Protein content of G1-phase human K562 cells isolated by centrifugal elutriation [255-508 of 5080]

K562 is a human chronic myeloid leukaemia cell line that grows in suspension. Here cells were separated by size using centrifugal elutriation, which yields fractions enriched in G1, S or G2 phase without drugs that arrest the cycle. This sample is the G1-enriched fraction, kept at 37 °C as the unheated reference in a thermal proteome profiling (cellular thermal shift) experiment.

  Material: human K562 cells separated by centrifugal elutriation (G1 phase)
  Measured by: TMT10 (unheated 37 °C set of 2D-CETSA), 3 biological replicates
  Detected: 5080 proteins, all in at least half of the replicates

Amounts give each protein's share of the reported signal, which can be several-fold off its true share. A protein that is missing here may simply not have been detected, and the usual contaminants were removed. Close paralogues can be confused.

gene,description,abundance (%)
PSME1,Proteasome activator complex subunit 1,0.076
UBE2L3,Ubiquitin-conjugating enzyme E2 L3,0.076
WARS1,"Tryptophan--tRNA ligase, cytoplasmic",0.076
ANXA2,Annexin A2,0.076
STAT5A,Signal transducer and activator of transcription 5A,0.076
HEMGN,Hemogen,0.076
SART3,"Spliceosome associated factor 3, U4/U6 recycling protein",0.076
HNRNPH1,Heterogeneous nuclear ribonucleoprotein H,0.075
XPO1,Exportin-1,0.075
PLIN3,Perilipin-3,0.075
NPM1,Nucleophosmin,0.075
BLVRB,Flavin reductase (NADPH),0.074
HUWE1,E3 ubiquitin-protein ligase HUWE1,0.074
FKBP5,Peptidyl-prolyl cis-trans isomerase FKBP5,0.074
STRAP,Serine-threonine kinase receptor-associated protein,0.074
GEMIN5,Gem-associated protein 5,0.074
RANGAP1,Ran GTPase-activating protein 1,0.073
ACAT1,"Acetyl-CoA acetyltransferase, mitochondrial",0.073
RCC2,Protein RCC2,0.073
PSMD11,26S proteasome non-ATPase regulatory subunit 11,0.073
IARS2,"Isoleucine--tRNA ligase, mitochondrial",0.073
TCEA1,Transcription elongation factor A protein 1,0.072
ATXN2L,Ataxin-2-like protein,0.072
ATP5F1A,"ATP synthase F(1) complex subunit alpha, mitochondrial",0.072
RPL3,Large ribosomal subunit protein uL3,0.071
YWHAH,14-3-3 protein eta,0.071
CSE1L,Exportin-2,0.071
PFAS,Phosphoribosylformylglycinamidine synthase,0.07
PPM1G,Protein phosphatase 1G,0.07
SND1,Staphylococcal nuclease domain-containing protein 1,0.07
ADH5,Alcohol dehydrogenase class-3,0.07
CAT,Catalase,0.07
DHX15,ATP-dependent RNA helicase DHX15,0.07
ASNS,Asparagine synthetase [glutamine-hydrolyzing],0.07
CSDE1,Cold shock domain-containing protein E1,0.07
MAT2A,S-adenosylmethionine synthase isoform type-2,0.07
FEN1,Flap endonuclease 1,0.07
SF3A1,Splicing factor 3A subunit 1,0.07
YWHAQ,14-3-3 protein theta,0.069
PRMT1,Protein arginine N-methyltransferase 1,0.069
HSD17B10,3-hydroxyacyl-CoA dehydrogenase type-2,0.069
CCAR2,Cell cycle and apoptosis regulator protein 2,0.068
COPB2,Coatomer subunit beta',0.068
LMNA,Prelamin-A/C,0.068
RPS3,Small ribosomal subunit protein uS3,0.068
PSMC4,26S proteasome regulatory subunit 6B,0.068
RPS2,Small ribosomal subunit protein uS5,0.068
DLD,"Dihydrolipoyl dehydrogenase, mitochondrial",0.068
OAT,"Ornithine aminotransferase, mitochondrial",0.068
HMGB1,High mobility group protein B1,0.068
G6PD,Glucose-6-phosphate 1-dehydrogenase,0.068
MAPK1,Mitogen-activated protein kinase 1,0.067
DDX5,Probable ATP-dependent RNA helicase DDX5,0.067
AP1B1,AP-1 complex subunit beta-1,0.067
USP15,Ubiquitin carboxyl-terminal hydrolase 15,0.067
CDC37,Hsp90 co-chaperone Cdc37,0.067
USP7,Ubiquitin carboxyl-terminal hydrolase 7,0.067
GSTO1,Glutathione S-transferase omega-1,0.067
ACTN1,Alpha-actinin-1,0.067
GLOD4,Glyoxalase domain-containing protein 4,0.066
ETF1,Eukaryotic peptide chain release factor subunit 1,0.066
NARS1,"Asparagine--tRNA ligase, cytoplasmic",0.066
MTHFD1L,"Monofunctional C1-tetrahydrofolate synthase, mitochondrial",0.066
SPTAN1,"Spectrin alpha chain, non-erythrocytic 1",0.066
PRPF8,Pre-mRNA-processing-splicing factor 8,0.066
HNRNPC,Heterogeneous nuclear ribonucleoproteins C1/C2,0.066
LRBA,Lipopolysaccharide-responsive and beige-like anchor protein,0.066
SF3B2,Splicing factor 3B subunit 2,0.065
CALU,Calumenin,0.065
MYO6,Unconventional myosin-VI,0.065
HK1,Hexokinase-1,0.065
MKI67,Proliferation marker protein Ki-67,0.065
HCFC1,Host cell factor 1,0.065
RBBP7,Histone-binding protein RBBP7,0.065
EIF5,Eukaryotic translation initiation factor 5,0.065
CLUH,Clustered mitochondria protein homolog,0.064
IGF2BP1,Insulin-like growth factor 2 mRNA-binding protein 1,0.064
NSUN2,RNA cytosine C(5)-methyltransferase NSUN2,0.064
PTMA,Prothymosin alpha,0.064
ETFB,Electron transfer flavoprotein subunit beta,0.064
ABCF1,ATP-binding cassette sub-family F member 1,0.064
EIF4G2,Eukaryotic translation initiation factor 4 gamma 2,0.064
SOD1,Superoxide dismutase [Cu-Zn],0.063
SMARCA4,SWI/SNF-related matrix-associated actin-dependent regulator of chromatin subfamily A member 4,0.063
KLC1,Kinesin light chain 1,0.063
ARHGDIA,Rho GDP-dissociation inhibitor 1,0.063
AFDN,Afadin,0.063
SNRPD2,Small nuclear ribonucleoprotein Sm D2,0.063
WDR1,WD repeat-containing protein 1,0.063
PSMD6,26S proteasome non-ATPase regulatory subunit 6,0.063
DDX21,Nucleolar RNA helicase 2,0.063
CNOT1,CCR4-NOT transcription complex subunit 1,0.063
GFPT1,Glutamine--fructose-6-phosphate aminotransferase [isomerizing] 1,0.062
ARPC2,Actin-related protein 2/3 complex subunit 2,0.062
UGGT1,UDP-glucose:glycoprotein glucosyltransferase 1,0.062
RTCB,RNA-splicing ligase RtcB homolog,0.062
PSME3,Proteasome activator complex subunit 3,0.062
CTTN,Src substrate cortactin,0.062
YBX1,Y-box-binding protein 1,0.062
SF3B3,Splicing factor 3B subunit 3,0.062
RACK1,Small ribosomal subunit protein RACK1,0.062
PTBP1,Polypyrimidine tract-binding protein 1,0.062
CMBL,Carboxymethylenebutenolidase homolog,0.062
TP53BP1,TP53-binding protein 1,0.061
PRDX2,Peroxiredoxin-2,0.061
CS,"Citrate synthase, mitochondrial",0.061
NUP93,Nuclear pore complex protein Nup93,0.061
CALM1,Calmodulin,0.061
PNP,Purine nucleoside phosphorylase,0.061
PCMT1,Protein-L-isoaspartate(D-aspartate) O-methyltransferase,0.061
RNH1,Ribonuclease inhibitor,0.061
RPSA,Small ribosomal subunit protein uS2,0.06
RPL4,Large ribosomal subunit protein uL4,0.06
ATP1A1,Sodium/potassium-transporting ATPase subunit alpha-1,0.06
COPB1,Coatomer subunit beta,0.06
ALDH1A2,Retinal dehydrogenase 2,0.06
RNPEP,Aminopeptidase B,0.06
RAD23B,UV excision repair protein RAD23 homolog B,0.06
SMARCC2,SWI/SNF complex subunit SMARCC2,0.06
PSMA4,Proteasome subunit alpha type-4,0.06
DNAJA1,DnaJ homolog subfamily A member 1,0.059
ATP5F1B,"ATP synthase F(1) complex subunit beta, mitochondrial",0.059
CTPS1,CTP synthase 1,0.059
BANF1,Barrier-to-autointegration factor,0.059
FARSB,Phenylalanine--tRNA ligase beta subunit,0.059
SERPINB6,Serpin B6,0.059
NAA10,N-alpha-acetyltransferase 10,0.059
USP5,Ubiquitin carboxyl-terminal hydrolase 5,0.058
EEA1,Early endosome antigen 1,0.058
EIF3I,Eukaryotic translation initiation factor 3 subunit I,0.058
PSMD13,26S proteasome non-ATPase regulatory subunit 13,0.058
NOLC1,Nucleolar and coiled-body phosphoprotein 1,0.058
HMBS,Porphobilinogen deaminase,0.058
IPO7,Importin-7,0.058
H4C1,Histone H4,0.058
TPT1,Translationally-controlled tumor protein,0.058
ACO2,"Aconitate hydratase, mitochondrial",0.058
XPO5,Exportin-5,0.057
ANP32B,Acidic leucine-rich nuclear phosphoprotein 32 family member B,0.057
KHDRBS1,"KH domain-containing, RNA-binding, signal transduction-associated protein 1",0.057
SUGT1,Protein SGT1 homolog,0.057
HNRNPA1,Heterogeneous nuclear ribonucleoprotein A1,0.056
ATP6V1A,V-type proton ATPase catalytic subunit A,0.056
RPLP0,Large ribosomal subunit protein uL10,0.056
HNRNPF,Heterogeneous nuclear ribonucleoprotein F,0.056
SEPTIN7,Septin-7,0.056
IDH1,Isocitrate dehydrogenase [NADP] cytoplasmic,0.056
HNRNPL,Heterogeneous nuclear ribonucleoprotein L,0.056
COPG1,Coatomer subunit gamma-1,0.056
EIF3J,Eukaryotic translation initiation factor 3 subunit J,0.056
ERP29,Endoplasmic reticulum resident protein 29,0.055
RPLP2,Large ribosomal subunit protein P2,0.055
KTN1,Kinectin,0.055
HK2,Hexokinase-2,0.055
PRDX4,Peroxiredoxin-4,0.055
CARS1,"Cysteine--tRNA ligase, cytoplasmic",0.055
SUCLG2,"Succinate--CoA ligase [GDP-forming] subunit beta, mitochondrial",0.055
MTREX,Exosome RNA helicase MTR4,0.055
TNPO1,Transportin-1,0.055
PPP6R3,Serine/threonine-protein phosphatase 6 regulatory subunit 3,0.055
KIF2C,Kinesin-like protein KIF2C,0.055
ROCK2,Rho-associated protein kinase 2,0.055
LIG1,DNA ligase 1,0.055
USP14,Ubiquitin carboxyl-terminal hydrolase 14,0.055
NMT1,Glycylpeptide N-tetradecanoyltransferase 1,0.054
RPS18,Small ribosomal subunit protein uS13,0.054
YWHAB,14-3-3 protein beta/alpha,0.054
CAPN1,Calpain-1 catalytic subunit,0.054
SARS1,"Serine--tRNA ligase, cytoplasmic",0.054
PGM2,Phosphopentomutase,0.054
ESD,S-formylglutathione hydrolase,0.054
PPP5C,Serine/threonine-protein phosphatase 5,0.054
DLAT,"Dihydrolipoyllysine-residue acetyltransferase component of pyruvate dehydrogenase complex, mitochondrial",0.053
HADHB,"Trifunctional enzyme subunit beta, mitochondrial",0.053
PKLR,Pyruvate kinase PKLR,0.053
PCBP1,Poly(rC)-binding protein 1,0.053
CORO1C,Coronin-1C,0.053
CMPK1,UMP-CMP kinase,0.053
UCHL5,Ubiquitin carboxyl-terminal hydrolase isozyme L5,0.052
SPAG9,C-Jun-amino-terminal kinase-interacting protein 4,0.052
POLR2A,DNA-directed RNA polymerase II subunit RPB1,0.052
NRDC,Nardilysin,0.052
H2BC18,Histone H2B type 2-F,0.052
MAPRE1,Microtubule-associated protein RP/EB family member 1,0.052
DDX6,Probable ATP-dependent RNA helicase DDX6,0.052
PSMD4,26S proteasome non-ATPase regulatory subunit 4,0.052
PDCD5,Programmed cell death protein 5,0.052
THOP1,Thimet oligopeptidase,0.052
LRRFIP1,Leucine-rich repeat flightless-interacting protein 1,0.052
C9orf78,Splicing factor C9orf78,0.052
SAMSN1,SAM domain-containing protein SAMSN-1,0.052
USP9X,Ubiquitin carboxyl-terminal hydrolase 9X,0.052
CSTB,Cystatin-B,0.052
NSFL1C,NSFL1 cofactor p47,0.052
IQGAP2,Ras GTPase-activating-like protein IQGAP2,0.051
RPS8,Small ribosomal subunit protein eS8,0.051
PPIB,Peptidyl-prolyl cis-trans isomerase B,0.051
GAPVD1,GTPase-activating protein and VPS9 domain-containing protein 1,0.051
SPTA1,"Spectrin alpha chain, erythrocytic 1",0.051
HMGB2,High mobility group protein B2,0.051
ALDH9A1,4-trimethylaminobutyraldehyde dehydrogenase,0.051
NUP98,Nuclear pore complex protein Nup98-Nup96,0.051
PPAT,Amidophosphoribosyltransferase,0.051
SERPINH1,Serpin H1,0.051
RPS19,Small ribosomal subunit protein eS19,0.051
KIF11,Kinesin-like protein KIF11,0.051
DECR1,"2,4-dienoyl-CoA reductase [(3E)-enoyl-CoA-producing], mitochondrial",0.051
DNM2,Dynamin-2,0.051
CYRIB,CYFIP-related Rac1 interactor B,0.051
RPA1,Replication protein A 70 kDa DNA-binding subunit,0.051
EIF4H,Eukaryotic translation initiation factor 4H,0.05
EIF3E,Eukaryotic translation initiation factor 3 subunit E,0.05
DDX1,ATP-dependent RNA helicase DDX1,0.05
GFM1,"Elongation factor G, mitochondrial",0.05
CD2AP,CD2-associated protein,0.05
EIF3C,Eukaryotic translation initiation factor 3 subunit C,0.05
EFTUD2,116 kDa U5 small nuclear ribonucleoprotein component,0.05
EEF1E1,Eukaryotic translation elongation factor 1 epsilon-1,0.05
RTF1,RNA polymerase-associated protein RTF1 homolog,0.05
ECPAS,Proteasome adapter and scaffold protein ECM29,0.05
STAT1,Signal transducer and activator of transcription 1-alpha/beta,0.05
API5,Apoptosis inhibitor 5,0.05
SEC31A,Protein transport protein Sec31A,0.05
PSMB7,Proteasome subunit beta type-7,0.05
EIF3G,Eukaryotic translation initiation factor 3 subunit G,0.05
RPS16,Small ribosomal subunit protein uS9,0.05
ELAC2,Zinc phosphodiesterase ELAC protein 2,0.05
PMPCB,Mitochondrial-processing peptidase subunit beta,0.05
XPO7,Exportin-7,0.05
SUPT5H,Transcription elongation factor SPT5,0.049
TFRC,Transferrin receptor protein 1,0.049
ELP1,Elongator complex protein 1,0.049
TPD52L2,Tumor protein D54,0.049
ABCF2,ATP-binding cassette sub-family F member 2,0.049
SRP9,Signal recognition particle 9 kDa protein,0.049
RO60,RNA-binding protein RO60,0.049
LASP1,LIM and SH3 domain protein 1,0.049
DNAJC2,DnaJ homolog subfamily C member 2,0.049
DNAJA2,DnaJ homolog subfamily A member 2,0.049
COPS4,COP9 signalosome complex subunit 4,0.049
IDH2,"Isocitrate dehydrogenase [NADP], mitochondrial",0.049
RPS3A,Small ribosomal subunit protein eS1,0.049
FDPS,Farnesyl pyrophosphate synthase,0.049
BTK,Tyrosine-protein kinase BTK,0.049
EIF3L,Eukaryotic translation initiation factor 3 subunit L,0.049
CUL3,Cullin-3,0.049
VPS35,Vacuolar protein sorting-associated protein 35,0.049
GLO1,Lactoylglutathione lyase,0.049
PPID,Peptidyl-prolyl cis-trans isomerase D,0.049
DUT,"Deoxyuridine 5'-triphosphate nucleotidohydrolase, mitochondrial",0.049
GSR,"Glutathione reductase, mitochondrial",0.049
IDE,Insulin-degrading enzyme,0.048
DIS3,Exosome complex exonuclease RRP44,0.048
SRI,Sorcin,0.048